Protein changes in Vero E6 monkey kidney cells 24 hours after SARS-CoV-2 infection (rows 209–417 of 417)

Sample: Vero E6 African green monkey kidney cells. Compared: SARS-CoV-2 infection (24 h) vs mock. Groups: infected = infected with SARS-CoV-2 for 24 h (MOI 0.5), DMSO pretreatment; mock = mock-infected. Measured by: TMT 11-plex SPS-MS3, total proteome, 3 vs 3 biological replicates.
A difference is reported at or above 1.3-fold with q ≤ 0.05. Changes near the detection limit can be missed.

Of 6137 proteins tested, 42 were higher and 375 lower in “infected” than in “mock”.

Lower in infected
• CTSL – Cathepsin L; 1.6-fold, 3/3 agree
• PLD3 – Phospholipase D family member 3; 1.6-fold, 3/3 agree
• DCAF15 – DDB1 and CUL4 associated factor 15; 1.6-fold, 3/3 agree
• A0A0D9R4P8 – Cyclin-dependent kinases regulatory subunit; 1.5-fold, 3/3 agree
• GOLIM4 – Golgi integral membrane protein 4; 1.5-fold, 3/3 agree
• DLGAP5 – DLG associated protein 5; 1.5-fold, 3/3 agree
• A0A0D9QYG2 – Metallothionein; 1.5-fold, 3/3 agree
• ATF7 – Cyclic AMP-dependent transcription factor ATF-7; 1.5-fold, 3/3 agree
• FAM204A – Family with sequence similarity 204 member A; 1.5-fold, 3/3 agree
• IFT22 – Intraflagellar transport 22; 1.5-fold, 3/3 agree
• PDZK1 – PDZ domain containing 1; 1.5-fold, 3/3 agree
• G3BP2 – G3BP stress granule assembly factor 2; 1.5-fold, 3/3 agree
• VCAN – Versican; 1.5-fold, 3/3 agree
• DUT – Deoxyuridine triphosphatase; 1.5-fold, 3/3 agree
• SEC62 – SEC62 homolog, preprotein translocation factor; 1.5-fold, 3/3 agree
• SLC39A10 – Solute carrier family 39 member 10; 1.5-fold, 3/3 agree
• TCEAL4 – Transcription elongation factor A like 4; 1.5-fold, 3/3 agree
• CCNB1 – Cyclin B1; 1.5-fold, 3/3 agree
• JMJD8 – Jumonji domain containing 8; 1.5-fold, 3/3 agree
• DNAJA4 – DnaJ heat shock protein family (Hsp40) member A4; 1.5-fold, 3/3 agree
• STARD7 – StAR related lipid transfer domain containing 7; 1.5-fold, 3/3 agree
• PHF20 – PHD finger protein 20; 1.5-fold, 3/3 agree
• FANCD2 – FA complementation group D2; 1.5-fold, 3/3 agree
• FADS1 – Fatty acid desaturase 1; 1.5-fold, 3/3 agree
• TIMM23 – Mitochondrial import inner membrane translocase subunit TIM23; 1.5-fold, 3/3 agree
• GLUL – Glutamine synthetase; 1.5-fold, 3/3 agree
• SHCBP1 – SHC binding and spindle associated 1; 1.5-fold, 3/3 agree
• PAIP2 – Poly(A) binding protein interacting protein 2; 1.5-fold, 3/3 agree
• PKIA – cAMP-dependent protein kinase inhibitor; 1.5-fold, 3/3 agree
• HEXA – Beta-hexosaminidase; 1.5-fold, 3/3 agree
• LAMB2 – Laminin subunit beta 2; 1.5-fold, 3/3 agree
• DTL – Denticleless E3 ubiquitin protein ligase homolog; 1.5-fold, 3/3 agree
• HLA-E – Major histocompatibility complex, class I, E; 1.5-fold, 3/3 agree
• AURKB – Aurora kinase B; 1.5-fold, 3/3 agree
• VGF – VGF nerve growth factor inducible; 1.5-fold, 3/3 agree
• COL4A2 – Collagen type IV alpha 2 chain; 1.5-fold, 3/3 agree
• PROCR – Protein C receptor; 1.5-fold, 3/3 agree
• PHYH – Phytanoyl-CoA 2-hydroxylase; 1.5-fold, 3/3 agree
• EFNB1 – Ephrin B1; 1.5-fold, 3/3 agree
• LRRN4CL – LRRN4 C-terminal like; 1.5-fold, 3/3 agree
• ACE2 – Angiotensin-converting enzyme; 1.5-fold, 3/3 agree
• PTK7 – Protein tyrosine kinase 7 (inactive); 1.5-fold, 3/3 agree
• SEMA3C – Semaphorin 3C; 1.5-fold, 3/3 agree
• SLC39A6 – Solute carrier family 39 member 6; 1.5-fold, 3/3 agree
• BCL10 – BCL10 immune signaling adaptor; 1.5-fold, 3/3 agree
• TTYH3 – Protein tweety homolog; 1.5-fold, 3/3 agree
• MAGED1 – MAGE family member D1; 1.5-fold, 3/3 agree
• PRC1 – Protein regulator of cytokinesis 1; 1.5-fold, 3/3 agree
• COLEC12 – Collectin subfamily member 12; 1.5-fold, 3/3 agree
• CSNK1D – Casein kinase 1 delta; 1.5-fold, 3/3 agree
• RAD54B – DNA repair and recombination protein RAD54B; 1.5-fold, 3/3 agree
• PLCL2 – Phosphoinositide phospholipase C; 1.5-fold, 3/3 agree
• BTD – Biotinidase; 1.5-fold, 3/3 agree
• UNC5D – Unc-5 netrin receptor D; 1.5-fold, 3/3 agree
• APOE – Apolipoprotein E; 1.5-fold, 3/3 agree
• CENPF – Centromere protein F; 1.5-fold, 3/3 agree
• RBM47 – RNA binding motif protein 47; 1.5-fold, 3/3 agree
• TRIM37 – Tripartite motif containing 37; 1.4-fold, 3/3 agree
• DEGS1 – Delta 4-desaturase, sphingolipid 1; 1.4-fold, 3/3 agree
• CRLF1 – Cytokine receptor like factor 1; 1.4-fold, 3/3 agree
• TCF3 – Transcription factor 3; 1.4-fold, 3/3 agree
• GOLM1 – Golgi membrane protein 1; 1.4-fold, 3/3 agree
• KIAA0586 – KIAA0586; 1.4-fold, 3/3 agree
• PAX8 – Paired box 8; 1.4-fold, 3/3 agree
• SERPINI1 – Serpin family I member 1; 1.4-fold, 3/3 agree
• TNFRSF12A – TNF receptor superfamily member 12A; 1.4-fold, 3/3 agree
• DOHH – Deoxyhypusine hydroxylase; 1.4-fold, 3/3 agree
• CERCAM – Cerebral endothelial cell adhesion molecule; 1.4-fold, 3/3 agree
• MTBP – MDM2 binding protein; 1.4-fold, 3/3 agree
• GPC4 – Glypican 4; 1.4-fold, 3/3 agree
• ZFP36L1 – ZFP36 ring finger protein like 1; 1.4-fold, 3/3 agree
• RREB1 – Ras responsive element binding protein 1; 1.4-fold, 3/3 agree
• ZNHIT6 – Zinc finger HIT-type containing 6; 1.4-fold, 3/3 agree
• SPTLC3 – Serine palmitoyltransferase long chain base subunit 3; 1.4-fold, 3/3 agree
• ZBTB38 – Zinc finger and BTB domain containing 38; 1.4-fold, 3/3 agree
• COL5A1 – Collagen type V alpha 1 chain; 1.4-fold, 3/3 agree
• PAX6 – Paired box 6; 1.4-fold, 3/3 agree
• GINM1 – Glycoprotein integral membrane 1; 1.4-fold, 3/3 agree
• USP11 – Ubiquitin carboxyl-terminal hydrolase; 1.4-fold, 3/3 agree
• ASAH1 – N-acylsphingosine amidohydrolase 1; 1.4-fold, 3/3 agree
• HIST1H3A – Histone H3; 1.4-fold, 3/3 agree
• GHITM – Growth hormone inducible transmembrane protein; 1.4-fold, 3/3 agree
• RB1 – RB transcriptional corepressor 1; 1.4-fold, 3/3 agree
• TK1 – Thymidine kinase; 1.4-fold, 3/3 agree
• CHEK1 – Checkpoint kinase 1; 1.4-fold, 3/3 agree
• ALPK2 – Alpha kinase 2; 1.4-fold, 3/3 agree
• FANCG – FA complementation group G; 1.4-fold, 3/3 agree
• TSEN34 – tRNA-splicing endonuclease subunit Sen34; 1.4-fold, 3/3 agree
• ADGRG6 – Adhesion G protein-coupled receptor G6; 1.4-fold, 3/3 agree
• CPD – Carboxypeptidase D; 1.4-fold, 3/3 agree
• CASP2 – Caspase 2; 1.4-fold, 3/3 agree
• NAGLU – N-acetyl-alpha-glucosaminidase; 1.4-fold, 3/3 agree
• PHLPP1 – PH domain and leucine rich repeat protein phosphatase 1; 1.4-fold, 3/3 agree
• A0A0D9QXT3 – Fibronectin type-III domain-containing protein; 1.4-fold, 3/3 agree
• TNS2 – Tensin 2; 1.4-fold, 3/3 agree
• AMOTL2 – Angiomotin like 2; 1.4-fold, 3/3 agree
• HEXB – Beta-hexosaminidase; 1.4-fold, 3/3 agree
• SKA2 – SKA2 domain-containing protein; 1.4-fold, 3/3 agree
• JADE1 – Jade family PHD finger 1; 1.4-fold, 3/3 agree
• A0A0D9S1B2 – RING-type E3 ubiquitin transferase BRCA1; 1.4-fold, 3/3 agree
• CLK4 – CDC like kinase 4; 1.4-fold, 3/3 agree
• TYMS – Thymidylate synthetase; 1.4-fold, 3/3 agree
• CETN2 – Centrin 2; 1.4-fold, 3/3 agree
• CEP57 – Centrosomal protein 57; 1.4-fold, 3/3 agree
• TRIM4 – Tripartite motif containing 4; 1.4-fold, 3/3 agree
• MICU1 – Mitochondrial calcium uptake 1; 1.4-fold, 3/3 agree
• ZKSCAN1 – Zinc finger with KRAB and SCAN domains 1; 1.4-fold, 3/3 agree
• KDM5D – Lysine demethylase 5D; 1.4-fold, 3/3 agree
• SESTD1 – SEC14 and spectrin domain containing 1; 1.4-fold, 3/3 agree
• KLHL11 – Kelch like family member 11; 1.4-fold, 3/3 agree
• PDE1C – Phosphodiesterase; 1.4-fold, 3/3 agree
• RC3H1 – Ring finger and CCCH-type domains 1; 1.4-fold, 3/3 agree
• TOP2A – DNA topoisomerase 2; 1.4-fold, 3/3 agree
• PSD3 – Pleckstrin and Sec7 domain containing 3; 1.4-fold, 3/3 agree
• CFDP1 – Craniofacial development protein 1; 1.4-fold, 3/3 agree
• TRIM24 – Tripartite motif containing 24; 1.4-fold, 3/3 agree
• LPIN1 – Lipin 1; 1.4-fold, 3/3 agree
• HJURP – Holliday junction recognition protein; 1.4-fold, 3/3 agree
• RBM23 – RNA binding motif protein 23; 1.4-fold, 3/3 agree
• POLE2 – DNA polymerase epsilon subunit; 1.4-fold, 3/3 agree
• ESCO1 – Establishment of sister chromatid cohesion N-acetyltransferase 1; 1.4-fold, 3/3 agree
• BFAR – Bifunctional apoptosis regulator; 1.4-fold, 3/3 agree
• TPX2 – TPX2 microtubule nucleation factor; 1.4-fold, 3/3 agree
• FNDC3B – Fibronectin type III domain containing 3B; 1.4-fold, 3/3 agree
• KNSTRN – Kinetochore localized astrin (SPAG5) binding protein; 1.4-fold, 3/3 agree
• KIF20A – Kinesin-like protein; 1.4-fold, 3/3 agree
• NID1 – Nidogen 1; 1.4-fold, 3/3 agree
• FSTL3 – Follistatin like 3; 1.4-fold, 3/3 agree
• DNAJB6 – DnaJ heat shock protein family (Hsp40) member B6; 1.4-fold, 3/3 agree
• TAF7 – TATA-box binding protein associated factor 7; 1.4-fold, 3/3 agree
• SUSD5 – Sushi domain containing 5; 1.4-fold, 3/3 agree
• FAM3C – Family with sequence similarity 3 member C; 1.4-fold, 3/3 agree
• CDH6 – Cadherin 6; 1.4-fold, 3/3 agree
• ELF4 – E74 like ETS transcription factor 4; 1.4-fold, 3/3 agree
• IKBIP – IKBKB interacting protein; 1.4-fold, 3/3 agree
• GPBP1 – GC-rich promoter binding protein 1; 1.4-fold, 3/3 agree
• BTBD2 – BTB domain containing 2; 1.4-fold, 3/3 agree
• PEAR1 – Platelet endothelial aggregation receptor 1; 1.4-fold, 3/3 agree
• IRF2 – Interferon regulatory factor; 1.4-fold, 3/3 agree
• NHS – NHS actin remodeling regulator; 1.4-fold, 3/3 agree
• PKD2 – Polycystin 2, transient receptor potential cation channel; 1.4-fold, 3/3 agree
• APBB2 – Amyloid beta precursor protein binding family B member 2; 1.4-fold, 3/3 agree
• NPAT – Nuclear protein, coactivator of histone transcription; 1.4-fold, 3/3 agree
• RAD51 – DNA repair protein RAD51 homolog; 1.4-fold, 3/3 agree
• PLCE1 – Phosphoinositide phospholipase C; 1.4-fold, 3/3 agree
• CENPO – Centromere protein O; 1.4-fold, 3/3 agree
• SEMA3B – Semaphorin 3B; 1.4-fold, 3/3 agree
• MGST1 – Microsomal glutathione S-transferase 1; 1.4-fold, 3/3 agree
• A0A0D9RZG0 – RNA polymerase I and III subunit D; 1.4-fold, 3/3 agree
• A0A0D9RBP4 – Calcyphosin; 1.4-fold, 3/3 agree
• TRIM27 – Tripartite motif containing 27; 1.4-fold, 3/3 agree
• CTSZ – Cathepsin Z; 1.4-fold, 3/3 agree
• UBE2E1 – Ubiquitin conjugating enzyme E2 E1; 1.3-fold, 3/3 agree
• TIPIN – TIMELESS-interacting protein; 1.3-fold, 3/3 agree
• DPCD – Deleted in primary ciliary dyskinesia homolog (mouse); 1.3-fold, 3/3 agree
• SON – SON DNA binding protein; 1.3-fold, 3/3 agree
• ANLN – Anillin actin binding protein; 1.3-fold, 3/3 agree
• PEG10 – Paternally expressed 10; 1.3-fold, 3/3 agree
• GABARAPL2 – GABA type A receptor associated protein like 2; 1.3-fold, 3/3 agree
• ZC3HC1 – Zinc finger C3HC-type containing 1; 1.3-fold, 3/3 agree
• RAVER2 – Ribonucleoprotein, PTB binding 2; 1.3-fold, 3/3 agree
• A0A0D9SDN0 – Coiled-coil domain containing 71; 1.3-fold, 3/3 agree
• LRRC41 – Leucine rich repeat containing 41; 1.3-fold, 3/3 agree
• ARSA – Arylsulfatase A; 1.3-fold, 3/3 agree
• GNS – N-acetylglucosamine-6-sulfatase; 1.3-fold, 3/3 agree
• GATAD1 – GATA zinc finger domain containing 1; 1.3-fold, 3/3 agree
• WDR91 – WD repeat domain 91; 1.3-fold, 3/3 agree
• PBXIP1 – PBX homeobox interacting protein 1; 1.3-fold, 3/3 agree
• HMCES – Abasic site processing protein HMCES; 1.3-fold, 3/3 agree
• DNAJC30 – DnaJ heat shock protein family (Hsp40) member C30; 1.3-fold, 3/3 agree
• AFF1 – AF4/FMR2 family member 1; 1.3-fold, 3/3 agree
• KDM5C – Lysine demethylase 5C; 1.3-fold, 3/3 agree
• ESPL1 – Extra spindle pole bodies like 1, separase; 1.3-fold, 3/3 agree
• FKBP8 – Peptidylprolyl isomerase; 1.3-fold, 3/3 agree
• ARMCX4 – Armadillo repeat containing X-linked 4; 1.3-fold, 3/3 agree
• SOGA1 – Suppressor of glucose, autophagy associated 1; 1.3-fold, 3/3 agree
• RSRC2 – Arginine and serine rich coiled-coil 2; 1.3-fold, 3/3 agree
• MTDH – Metadherin; 1.3-fold, 3/3 agree
• IFT52 – Intraflagellar transport 52; 1.3-fold, 3/3 agree
• WWTR1 – WW domain containing transcription regulator 1; 1.3-fold, 3/3 agree
• LAMB1 – Laminin subunit beta 1; 1.3-fold, 3/3 agree
• POGLUT2 – Protein O-glucosyltransferase 2; 1.3-fold, 3/3 agree
• PREPL – Prolyl endopeptidase like; 1.3-fold, 3/3 agree
• NOVA2 – NOVA alternative splicing regulator 2; 1.3-fold, 3/3 agree
• DPYD – Dihydropyrimidine dehydrogenase; 1.3-fold, 3/3 agree
• KDM4A – Lysine-specific demethylase 4A; 1.3-fold, 3/3 agree
• ISYNA1 – Inositol-3-phosphate synthase 1; 1.3-fold, 3/3 agree
• ASF1A – Anti-silencing function 1A histone chaperone; 1.3-fold, 3/3 agree
• ZZZ3 – ZZ-type zinc finger-containing protein 3; 1.3-fold, 3/3 agree
• COX16 – Cytochrome c oxidase assembly factor COX16; 1.3-fold, 3/3 agree
• LRPAP1 – LDL receptor related protein associated protein 1; 1.3-fold, 3/3 agree
• HMGCS1 – 3-hydroxy-3-methylglutaryl coenzyme A synthase; 1.3-fold, 3/3 agree
• SUCO – SUN domain containing ossification factor; 1.3-fold, 3/3 agree
• CGGBP1 – CGG triplet repeat binding protein 1; 1.3-fold, 3/3 agree
• AMFR – Autocrine motility factor receptor; 1.3-fold, 3/3 agree
• CTTNBP2 – Cortactin binding protein 2; 1.3-fold, 3/3 agree
• CSNK1E – Protein kinase domain-containing protein; 1.3-fold, 3/3 agree
• A0A0D9R800 – Ig-like domain-containing protein; 1.3-fold, 3/3 agree
• TWSG1 – Twisted gastrulation BMP signaling modulator 1; 1.3-fold, 3/3 agree
• TRIM38 – Tripartite motif containing 38; 1.3-fold, 3/3 agree
• POLE4 – DNA polymerase epsilon 4, accessory subunit; 1.3-fold, 3/3 agree
• RBPMS – RNA binding protein, mRNA processing factor; 1.3-fold, 3/3 agree
• DPP7 – Dipeptidyl peptidase 7; 1.3-fold, 3/3 agree
• MED25 – Mediator complex subunit 25; 1.3-fold, 3/3 agree
• ASRGL1 – Asparaginase and isoaspartyl peptidase 1; 1.3-fold, 3/3 agree
• MRPS11 – Mitochondrial ribosomal protein S11; 1.3-fold, 3/3 agree
• DNAJC6 – DnaJ heat shock protein family (Hsp40) member C6; 1.3-fold, 3/3 agree
• GLG1 – Golgi glycoprotein 1; 1.3-fold, 3/3 agree
• KEAP1 – Kelch like ECH associated protein 1; 1.3-fold, 3/3 agree